# MTMR6 (Myotubularin related protein 6) in Bos taurus [A0AAA9S5S3]

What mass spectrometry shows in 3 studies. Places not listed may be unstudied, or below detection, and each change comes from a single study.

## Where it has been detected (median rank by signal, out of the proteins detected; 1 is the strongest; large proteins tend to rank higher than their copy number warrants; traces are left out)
- kidney  no. 2900 of 5200 (1 study)
- granulosa cells  no. 2900 of 4100 (1 study)
- arcuate nucleus  no. 3000 of 4300 (1 study)